# Anionic phospholipids and sulfatides in cerebrum of Trem2-knockout female mice with adult-onset sulfatide deficiency

CST, the enzyme that makes sulfatide, was deleted in adult oligodendrocytes with a tamoxifen-inducible Plp1-CreERT driver, on a background lacking Trem2. Trem2 is a microglial receptor that mediates microglial activation in response to lipid and myelin damage. Cerebrum from female Cre-positive mice was compared with Cre-negative controls that also lacked Trem2, using negative ion mode lipidomics.

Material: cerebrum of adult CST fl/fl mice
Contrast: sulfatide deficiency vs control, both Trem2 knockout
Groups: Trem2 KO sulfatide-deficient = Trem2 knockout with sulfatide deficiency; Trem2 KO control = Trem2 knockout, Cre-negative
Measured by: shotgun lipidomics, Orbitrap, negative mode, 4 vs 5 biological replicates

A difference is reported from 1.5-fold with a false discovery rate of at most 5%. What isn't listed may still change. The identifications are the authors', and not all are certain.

Of 89 compounds tested, none was higher and 13 lower in “Trem2 KO sulfatide-deficient” than in “Trem2 KO control”.

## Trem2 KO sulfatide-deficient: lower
SHexCer 18:1;O2/25:1;O: 3.2x, 4/4 agree
SHexCer 18:1;O2/25:1: 2.7x, 4/4 agree
SHexCer 18:1;O2/24:1: 2.6x, 4/4 agree
SHexCer 18:1;O2/25:0 or SHexCer 18:1;O2/24:1;O: 2.6x, 4/4 agree
SHexCer 18:1;O2/24:2;O: 2.6x, 4/4 agree
SHexCer 18:1;O2/22:1;O: 2.6x, 4/4 agree
SHexCer 18:1;O2/24:0: 2.5x, 4/4 agree
SHexCer 18:1;O2/24:2: 2.5x, 4/4 agree
SHexCer 18:1;O2/24:0;O: 2.4x, 4/4 agree
PA 18:0_20:1: 2.4x, 4/4 agree
SHexCer 18:1;O2/23:0: 2.3x, 4/4 agree
SHexCer 18:1;O2/22:0;O: 2.2x, 4/4 agree
PA 18:0_18:1: 1.9x, 4/4 agree

Sulfatide species across chain lengths fall about two- to three-fold, together with a few monounsaturated PA species. The loss of sulfatide therefore does not depend on Trem2.